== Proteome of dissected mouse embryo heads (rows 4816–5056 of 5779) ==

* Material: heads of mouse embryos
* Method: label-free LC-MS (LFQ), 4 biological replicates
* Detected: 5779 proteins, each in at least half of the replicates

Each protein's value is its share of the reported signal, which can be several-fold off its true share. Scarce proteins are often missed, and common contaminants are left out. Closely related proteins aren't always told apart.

Semaphorin-4C (Sema4c): 5.3 ppm; Putative pre-mRNA-splicing factor ATP-dependent RNA helicase DHX32 (Dhx32): 5.3 ppm; Phosphatidylserine lipase ABHD16A (Abhd16a): 5.3 ppm; Syntaxin-binding protein 3 (Stxbp3): 5.3 ppm; Zinc finger, C3H1-type containing (Zfc3h1): 5.3 ppm; Vacuolar protein sorting-associated protein 18 homolog (Vps18): 5.3 ppm; 72 kDa type IV collagenase (Mmp2): 5.3 ppm; Serine beta-lactamase-like protein LACTB, mitochondrial (Lactb): 5.3 ppm; DNA-binding protein REPIN1 (Repin1): 5.3 ppm; Receptor-type tyrosine-protein phosphatase S (Ptprs): 5.3 ppm; Protein NATD1 (Natd1): 5.3 ppm; Pyridoxine-5'-phosphate oxidase (Pnpo): 5.3 ppm; Homer protein homolog 1 (Homer1): 5.3 ppm; Echinoderm microtubule-associated protein-like 2 (Eml2): 5.3 ppm; Cell cycle control protein 50A (Tmem30a): 5.3 ppm; Egl nine homolog 1 (Egln1): 5.3 ppm; Protein O-glucosyltransferase 3 (Poglut3): 5.3 ppm; E3 ubiquitin-protein ligase Hakai (Cbll1): 5.3 ppm; Neurogenic locus notch homolog protein 3 (Notch3): 5.3 ppm; Glucocorticoid-induced transcript 1 protein (Glcci1): 5.3 ppm; CCR4-NOT transcription complex subunit 4 (Cnot4): 5.3 ppm; Branched-chain alpha-ketoacid dehydrogenase kinase (Bckdk): 5.3 ppm; Centromere protein O (Cenpo): 5.2 ppm; Bisphosphoglycerate mutase (Bpgm): 5.2 ppm; Poly(rC)-binding protein 3 (Pcbp3): 5.2 ppm; Mediator of RNA polymerase II transcription subunit 31 (Med31): 5.2 ppm; mRNA decay activator protein ZFP36L1 (Zfp36l1): 5.2 ppm; Protein TANC1 (Tanc1): 5.2 ppm; Small ribosomal subunit protein mS33 (Mrps33): 5.2 ppm.
DNA polymerase epsilon subunit 4 (Pole4): 5.2 ppm; TNFAIP3-interacting protein 1 (Tnip1): 5.2 ppm; Low-density lipoprotein receptor-related protein 4 (Lrp4): 5.2 ppm; Glutamyl-tRNA(Gln) amidotransferase subunit B, mitochondrial (Gatb): 5.2 ppm; Interferon-induced transmembrane protein 2 (Ifitm2): 5.2 ppm; Transcription elongation factor, mitochondrial (Tefm): 5.2 ppm; Ubiquitin carboxyl-terminal hydrolase MINDY-1 (Mindy1): 5.2 ppm; cDNA sequence BC068157 (Prr36): 5.2 ppm; Extracellular sulfatase Sulf-2 (Sulf2): 5.2 ppm; Protein Noxp20 (Fam114a1): 5.2 ppm; Epsin-2 (Epn2): 5.2 ppm; Receptor-interacting serine/threonine-protein kinase 3 (Ripk3): 5.2 ppm; Cytoplasmic phosphatidylinositol transfer protein 1 (Pitpnc1): 5.2 ppm; Retinoic acid receptor RXR-alpha (Rxra): 5.2 ppm; Protein SCO1 homolog, mitochondrial (Sco1): 5.2 ppm; ATP-binding cassette sub-family B member 6 (Abcb6): 5.2 ppm; Ras-related protein Rap-2b (Rap2b): 5.2 ppm; Gamma-glutamylcyclotransferase (Ggct): 5.2 ppm; Ras-related protein Rab-2B (Rab2b): 5.2 ppm; RNA-binding E3 ubiquitin-protein ligase MEX3C (Mex3c): 5.1 ppm; Ena/VASP-like protein (Evl): 5.1 ppm; MAD2L1-binding protein (Mad2l1bp): 5.1 ppm; Protein AAR2 homolog (Aar2): 5.1 ppm; ORM1-like protein 3 (Ormdl3): 5.1 ppm; Secernin-1 (Scrn1): 5.1 ppm; Rap guanine nucleotide exchange factor (GEF) 6 (Rapgef6): 5.1 ppm; Cordon-bleu protein-like 1 (Cobll1): 5.1 ppm; EEF1AKMT4-ECE2 readthrough transcript protein (Eef1akmt4-Ece2): 5.1 ppm; DNA repair and recombination protein RAD54-like (Rad54l): 5.1 ppm.
Iron-responsive element-binding protein 2 (Ireb2): 5.1 ppm; Protein diaphanous homolog 3 (Diaph3): 5.1 ppm; Ribonuclease P protein subunit p29 (Pop4): 5.1 ppm; Rabenosyn-5 (Rbsn): 5.1 ppm; Calcium/calmodulin-dependent protein kinase type II subunit delta (Camk2d): 5.1 ppm; Multivesicular body subunit 12A (Mvb12a): 5.1 ppm; Peroxisomal acyl-coenzyme A oxidase 1 (Acox1): 5.1 ppm; GDP-Man:Man(3)GlcNAc(2)-PP-Dol alpha-1,2-mannosyltransferase (Alg11): 5.1 ppm; Tetraspanin-14 (Tspan14): 5.1 ppm; Tetraspanin-13 (Tspan13): 5.1 ppm; Signal transducer and activator of transcription 5B (Stat5b): 5.1 ppm; SEC14-like protein 2 (Sec14l2): 5.1 ppm; Nondiscriminating glutamyl-tRNA synthetase EARS2, mitochondrial (Ears2): 5 ppm; Mitochondrial import inner membrane translocase subunit Tim10 B (Timm10b): 5 ppm; Transmembrane protein 237 (Tmem237): 5 ppm; UPF0461 protein C5orf24 homolog (Q80X32): 5 ppm; ER membrane protein complex subunit 10 (Emc10): 5 ppm; Kinesin-like protein KIF18B (Kif18b): 5 ppm; Arginine/serine-rich protein PNISR (Pnisr): 5 ppm; tRNA wybutosine-synthesizing protein 3 homolog (Tyw3): 5 ppm; 1-phosphatidylinositol 3-phosphate 5-kinase (Pikfyve): 5 ppm; Reversion-inducing cysteine-rich protein with Kazal motifs (Reck): 5 ppm; Intraflagellar transport protein 81 homolog (Ift81): 5 ppm; Ribosomal biogenesis factor (Rbis): 5 ppm; Mediator of RNA polymerase II transcription subunit 6 (Med6): 5 ppm; Zinc finger CCCH-type with G patch domain-containing protein (Zgpat): 5 ppm; Armadillo repeat-containing X-linked protein 1 (Armcx1): 5 ppm; Ectonucleoside triphosphate diphosphohydrolase 6 (Entpd6): 5 ppm; U6 snRNA-associated Sm-like protein LSm1 (Lsm1): 5 ppm.
Zinc transporter ZIP6 (Slc39a6): 5 ppm; WASH complex subunit 3 (Washc3): 5 ppm; Divergent protein kinase domain 2A (Dipk2a): 5 ppm; Adenomatous polyposis coli protein (Apc): 5 ppm; Threonine--tRNA ligase 2, cytoplasmic (Tars3): 5 ppm; Golgin subfamily A member 7 (Golga7): 4.9 ppm; Kin of IRRE-like protein 1 (Kirrel1): 4.9 ppm; Tumor necrosis factor alpha-induced protein 8 (Tnfaip8): 4.9 ppm; SH3 domain-containing kinase-binding protein 1 (Sh3kbp1): 4.9 ppm; Anaphase-promoting complex subunit 11 (Anapc11): 4.9 ppm; Alpha-1,6-mannosyl-glycoprotein 2-beta-N-acetylglucosaminyltransferase (Mgat2): 4.9 ppm; Transmembrane protein 256 (Tmem256): 4.9 ppm; Protein unc-119 homolog A (Unc119): 4.9 ppm; Peroxisomal leader peptide-processing protease (Tysnd1): 4.9 ppm; Claspin (Clspn): 4.9 ppm; 45 kDa calcium-binding protein (Sdf4): 4.9 ppm; Complex I assembly factor TMEM126B, mitochondrial (Tmem126b): 4.9 ppm; Vacuolar protein sorting-associated protein 4A (Vps4a): 4.9 ppm; Lipid droplet-regulating VLDL assembly factor AUP1 (Aup1): 4.9 ppm; tRNA-dihydrouridine(16/17) synthase [NAD(P)(+)]-like (Dus1l): 4.9 ppm; 1-acyl-sn-glycerol-3-phosphate acyltransferase gamma (Agpat3): 4.9 ppm; Insulin receptor substrate 1 (Irs1): 4.9 ppm; Phosphatidylinositol 4-phosphate 5-kinase type-1 gamma (Pip5k1c): 4.9 ppm; Medium-chain acyl-CoA ligase ACSF2, mitochondrial (Acsf2): 4.9 ppm; Cell division control protein 45 homolog (Cdc45): 4.9 ppm; Torsin-2A (Tor2a): 4.8 ppm; HAUS augmin-like complex subunit 2 (Haus2): 4.8 ppm; ADP-ribosylation factor-like protein 5B (Arl5b): 4.8 ppm; Mesoderm induction early response protein 1 (Mier1): 4.8 ppm.
Zinc finger protein 148 (Znf148): 4.8 ppm; Palmitoyltransferase ZDHHC20 (Zdhhc20): 4.8 ppm; CDK2-associated and cullin domain-containing protein 1 (Cacul1): 4.8 ppm; tRNA-splicing endonuclease subunit Sen2 (Tsen2): 4.8 ppm; F-box only protein 28 (Fbxo28): 4.8 ppm; DDRGK domain-containing protein 1 (Ddrgk1): 4.8 ppm; E3 SUMO-protein ligase PIAS1 (Pias1): 4.8 ppm; Alpha-2-antiplasmin (Serpinf2): 4.8 ppm; DNA-directed RNA polymerase II subunit RPB9 (Polr2i): 4.8 ppm; Stromal cell-derived factor 2 (Sdf2): 4.8 ppm; Platelet-derived growth factor receptor alpha (Pdgfra): 4.8 ppm; Transcription factor SOX-13 (Sox13): 4.8 ppm; MAP3K12-binding inhibitory protein 1 (Mbip): 4.8 ppm; m-AAA protease-interacting protein 1, mitochondrial (Maip1): 4.8 ppm; Homeobox protein SIX4 (Six4): 4.8 ppm; Calpastatin (Cast): 4.8 ppm; Cancer-related nucleoside-triphosphatase homolog (Ntpcr): 4.8 ppm; Codanin-1 (Cdan1): 4.8 ppm; Merlin (Nf2): 4.8 ppm; Echinoderm microtubule-associated protein-like 3 (Eml3): 4.8 ppm; Retroelement silencing factor 1 (Resf1): 4.7 ppm; DNA-binding protein inhibitor ID-1 (Id1): 4.7 ppm; Transcription factor COE1 (Ebf1): 4.7 ppm; Zinc finger and BTB domain containing 10 (Zbtb10): 4.7 ppm; DnaJ homolog subfamily C member 1 (Dnajc1): 4.7 ppm; BET1 homolog (Bet1): 4.7 ppm; Heat shock 70 kDa protein 1A (Hspa1a/Hspa1b): 4.7 ppm; Translation initiation factor IF-2, mitochondrial (Mtif2): 4.7 ppm; Succinate dehydrogenase assembly factor 2, mitochondrial (Sdhaf2): 4.7 ppm.
Phospholysine phosphohistidine inorganic pyrophosphate phosphatase (Lhpp): 4.7 ppm; Adaptin ear-binding coat-associated protein 2 (Necap2): 4.7 ppm; Endoplasmic reticulum lectin 1 (Erlec1): 4.7 ppm; 5'-nucleotidase domain-containing protein 1 (Nt5dc1): 4.7 ppm; Transcription factor Sp3 (Sp3): 4.7 ppm; Histone acetyltransferase KAT5 (Kat5): 4.7 ppm; Protein Wnt-5a (Wnt5a): 4.7 ppm; 5'-3' exonuclease PLD3 (Pld3): 4.7 ppm; Transcription initiation factor IIA subunit 1 (Gtf2a1): 4.7 ppm; Microtubule-associated protein 1A (Map1a): 4.7 ppm; Septin-5 (Septin5): 4.7 ppm; TGF-beta-activated kinase 1 and MAP3K7-binding protein 2 (Tab2): 4.7 ppm; COUP transcription factor 2 (Nr2f2): 4.7 ppm; Breast cancer metastasis-suppressor 1 homolog (Brms1): 4.7 ppm; Cyclin-L1 (Ccnl1): 4.7 ppm; Large ribosomal subunit protein uL30m (Mrpl30): 4.7 ppm; Dixin (Dixdc1): 4.7 ppm; Centromere protein Q (Cenpq): 4.7 ppm; Meiotic nuclear division protein 1 homolog (Mnd1): 4.7 ppm; Copper chaperone for superoxide dismutase (Ccs): 4.7 ppm; GTPase HRas (Hras): 4.7 ppm; Surfeit locus protein 1 (Surf1): 4.7 ppm; Kelch-like protein 25 (Klhl25): 4.6 ppm; RCC1-like G exchanging factor-like protein (Rcc1l): 4.6 ppm; PDZ domain-containing protein 11 (Pdzd11): 4.6 ppm; Torsin-1A-interacting protein 2 (Tor1aip2): 4.6 ppm; FRAT3 (Peg12): 4.6 ppm; Transcription factor MafG (Mafg): 4.6 ppm; Pyridine nucleotide-disulfide oxidoreductase domain-containing protein 1 (Pyroxd1): 4.6 ppm.
Centromere protein U (Cenpu): 4.6 ppm; Solute carrier family 35 member E1 (Slc35e1): 4.6 ppm; Paralemmin-3 (Palm3): 4.6 ppm; Folliculin (Flcn): 4.6 ppm; Huntingtin-interacting protein 1-related protein (Hip1r): 4.6 ppm; Retinoblastoma-like protein 1 (Rbl1): 4.6 ppm; Protein jagunal homolog 1 (Jagn1): 4.6 ppm; AT-rich interactive domain-containing protein 4A (Arid4a): 4.6 ppm; Putative peptidyl-tRNA hydrolase PTRHD1 (Ptrhd1): 4.6 ppm; Kelch repeat and BTB domain-containing protein 4 (Kbtbd4): 4.6 ppm; Peroxisomal ATPase PEX1 (Pex1): 4.6 ppm; Thiosulfate sulfurtransferase/rhodanese-like domain-containing protein 2 (Tstd2): 4.6 ppm; Meiosis regulator and mRNA stability factor 1 (Marf1): 4.6 ppm; GRIP and coiled-coil domain-containing protein 1 (Gcc1): 4.6 ppm; Sigma intracellular receptor 2 (Tmem97): 4.6 ppm; SPATS2-like protein (Spats2l): 4.6 ppm; Upstream stimulatory factor 2 (Usf2): 4.5 ppm; Transcription regulator protein BACH1 (Bach1): 4.5 ppm; Lethal(3)malignant brain tumor-like protein 2 (L3mbtl2): 4.5 ppm; Twisted gastrulation protein homolog 1 (Twsg1): 4.5 ppm; Na(+)/H(+) exchange regulatory cofactor NHE-RF (Slc9a3r2): 4.5 ppm; Protein-S-isoprenylcysteine O-methyltransferase (Icmt): 4.5 ppm; Thioredoxin reductase 3 (Txnrd3): 4.5 ppm; Pleckstrin homology domain-containing family F member 2 (Plekhf2): 4.5 ppm; Pseudouridylate synthase RPUSD4, mitochondrial (Rpusd4): 4.5 ppm; Vascular cell adhesion protein 1 (Vcam1): 4.5 ppm; Armadillo repeat-containing X-linked protein 3 (Armcx3): 4.5 ppm; Ferric-chelate reductase 1 (FRRS1): 4.5 ppm; Pirin (Pir): 4.5 ppm.
DNA-directed RNA polymerase, mitochondrial (Polrmt): 4.5 ppm; Abasic site processing protein HMCES (Hmces): 4.5 ppm; Neuropilin-1 (Nrp1): 4.5 ppm; Long-chain fatty acid transport protein 4 (Slc27a4): 4.5 ppm; Tetratricopeptide repeat protein 21B (Ttc21b): 4.5 ppm; Glycosyltransferase 8 domain-containing protein 1 (Glt8d1): 4.5 ppm; Mitochondrial chaperone BCS1 (Bcs1l): 4.5 ppm; Acyl-coenzyme A thioesterase 9, mitochondrial (Acot9/Acot10): 4.5 ppm; RING finger and CHY zinc finger domain-containing protein 1 (Rchy1): 4.5 ppm; Alpha-galactosidase A (Gla): 4.5 ppm; Peroxisome biogenesis factor 10 (Pex10): 4.5 ppm; Coiled-coil domain-containing protein 8 homolog (Ccdc8): 4.5 ppm; Zinc finger protein 318 (Znf318): 4.5 ppm; Decapping and exoribonuclease protein (Dxo): 4.4 ppm; Vacuolar protein sorting-associated protein 37C (Vps37c): 4.4 ppm; Homeobox-containing protein 1 (Hmbox1): 4.4 ppm; Cytospin-B (Specc1): 4.4 ppm; Mediator of RNA polymerase II transcription subunit 11 (Med11): 4.4 ppm; Zinc finger protein 346 (Znf346): 4.4 ppm; Bifunctional peptidase and (3S)-lysyl hydroxylase Jmjd7 (Jmjd7): 4.4 ppm; BOS complex subunit TMEM147 (Tmem147): 4.4 ppm; Caspase-2 (Casp2): 4.4 ppm; Tumor protein p63-regulated gene 1-like protein (Tprg1l): 4.4 ppm; Macrophage-capping protein (Capg): 4.4 ppm; STING ER exit protein (Steep1): 4.4 ppm; Inactive tyrosine-protein kinase transmembrane receptor ROR1 (Ror1): 4.4 ppm; SOSS complex subunit C (Inip): 4.4 ppm; Golgi reassembly-stacking protein 1 (Gorasp1): 4.4 ppm; Neuronal cell adhesion molecule (Nrcam): 4.4 ppm.
Glutamine amidotransferase-like class 1 domain-containing protein 1 (Gatd1): 4.4 ppm; Sortilin-related receptor (Sorl1): 4.4 ppm; AarF domain-containing protein kinase 1 (Adck1): 4.4 ppm; Translation factor Guf1, mitochondrial (Guf1): 4.4 ppm; Annexin A4 (Anxa4): 4.4 ppm; Amphiphysin (Amph): 4.4 ppm; Receptor expression-enhancing protein 4 (Reep4): 4.4 ppm; Lysocardiolipin acyltransferase 1 (Lclat1): 4.4 ppm; Eukaryotic peptide chain release factor GTP-binding subunit ERF3B (Gspt2): 4.3 ppm.